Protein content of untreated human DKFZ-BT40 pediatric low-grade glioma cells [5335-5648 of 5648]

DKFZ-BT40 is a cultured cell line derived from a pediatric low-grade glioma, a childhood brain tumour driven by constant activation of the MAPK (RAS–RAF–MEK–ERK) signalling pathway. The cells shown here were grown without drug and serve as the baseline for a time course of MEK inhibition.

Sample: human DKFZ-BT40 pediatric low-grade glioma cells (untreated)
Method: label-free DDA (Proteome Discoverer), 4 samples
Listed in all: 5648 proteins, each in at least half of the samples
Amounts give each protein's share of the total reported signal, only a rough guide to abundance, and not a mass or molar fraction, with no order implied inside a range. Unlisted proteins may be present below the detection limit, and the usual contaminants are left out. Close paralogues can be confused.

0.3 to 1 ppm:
ABLIM3
ACBD6
AHCYL2
ALG9
ARHGAP39
ARHGEF17
ARVCF
ATF2
BEND3
BRMS1L
CCDC43
CCDC80
CCDC90B
CCM2
CD99L2
CDK5RAP2
CEP250
CREBBP
DCBLD1
DNTTIP1
ELK3
ENSEMBL:ENSBTAP00000006074 (Bos taurus) 81 kDa protein
ERO1B
F8A1
FLT1
FMC1
FNBP1
FNTB
GALK2
GALNT4
GEMIN2
GGA3
GNPTG
GOLPH3L
GPR89B
GRK5
GTPBP8
HEATR5B
HSD11B1
HSPA12A
IL17RA
INPP5K
INTS12
JADE2
KATNB1
KDM2B
KDM4A
KIF14
KIF22
LIX1L
LPGAT1
LRCH1
LRRC8D
MAPK12
MAST3
MAU2
MLH1
MTSS2
NHSL1
NOP53
NR3C1
NRDE2
OGFOD2
PARP2
PAWR
PEDS1
PLA2G4A
PLCL2
PLSCR3
PLXDC2
PLXNA1
POLE
POLR3E
PRRX2
PTX3
PYGO2
RAB6B
RAD54L2
RBL2
RHOJ
RUSC2
SAMD9L
SBF1
SEC11C
SETD1A
SLC25A29
SLC25A40
SLC26A6
SLC39A6
SRFBP1
SUDS3
TANC2
TBC1D10A
TICRR
TM7SF2
TNFAIP1
TPST2
TSKU
TTC7B
TTPAL
TYSND1
UNC119
VPS37C
WDFY3
WDR81
ZFP91
ZHX1
ZNF592
ZSCAN18

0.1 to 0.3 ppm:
ACP6
ACSS1
ACTA1
AFAP1L2
AFF4
AGO1
AHR
AKT2
AMFR
ANAPC2
ANKRD13A
ANKRD52
ANKS3
APPL2
ARMC9
ARMCX1
ARNT
BAP1
BLTP2
BLTP3B
BRAF
CARMIL1
CASKIN2
CAVIN2
CBARP
CDAN1
CDCA2
CDK16
CHD7
CHMP3
CIR1
COL4A1
CPE
CPVL
CRADD
CSGALNACT2
DENND10
DIAPH2
DIP2C
DMXL2
DOLPP1
DTWD1
DVL3
ECD
ENTPD5
ERCC1
ESCO2
EXD2
EXTL3
FAT4
FGD1
FTSJ1
FUNDC1
GEMIN6
GSDMD
HMGN4
HRH1
HYPK
IDUA
IRS2
ITGB1BP1
ITPR1
KYAT1
LACC1
LHPP
LIN37
LRRC8C
MAGED1
MASTL
MAX
MAZ
MBP
MCRIP2
MGRN1
MIEN1
MROH1
MRTFA
MYSM1
NECTIN1
NEK1
NFIA
NFRKB
NFX1
NOL3
NSUN5
NT5DC3
PABIR2
PDGFRB
PHF8
PLXNA3
PMF1
PMS2
PRICKLE2
PRKAR1B
PRMT9
PRUNE2
PSEN1
PTPN3
RAB11FIP2
RASGRF2
REEP4
RMI1
RNF169
ROBO1
ROCK1
RPTOR
RREB1
SCO2
SDSL
SELENOM
SFSWAP
SH2D4A
SH3BP4
SHROOM1
SLC12A6
SNX29
SNX4
SSX2IP
STRBP
STX2
SYDE1
TAF1
TAF4
TAF7
TARBP2
TEAD3
THADA
TLE2
TOX2
TWIST1
UBR3
UNK
USP9Y
VLDLR
VMA22
VPS13A
VPS13D
WBP2
XPO6
ZC3H8
ZC3HAV1L
ZCCHC17
ZWILCH
ZZZ3

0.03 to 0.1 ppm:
AEBP2
AGO3
ALDH1A1
ALDH3A1
AMOTL1
ANGPTL4
ARHGAP32
ARID4A
BBS1
C1GALT1C1
C2CD2L
CASP4
CASP8AP2
CDK2AP1
CENPT
CERT1
CSNK1G1
DMXL1
DSG2
ENGASE
ERBB2
F3
FHIP2B
GAB1
GBP2
GPRIN1
IQSEC1
KIF20B
MAOB
MBD1
MEF2D
MYO19
NFATC4
PCK1
PDZD8
PHF23
PRMT6
RASA2
SEC14L1
SLC30A9
SLC37A4
SLC41A1
SLC4A2
SMG6
SVEP1
TNS1
TOPBP1
TUBGCP5
ZBTB40
ZFPM1
ZNF367

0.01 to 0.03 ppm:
CHST12
JADE3
KDM4B
MYL12A
RNF14
ZFAND5

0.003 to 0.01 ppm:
CENPE
MUC5AC
RBPMS2
RGL2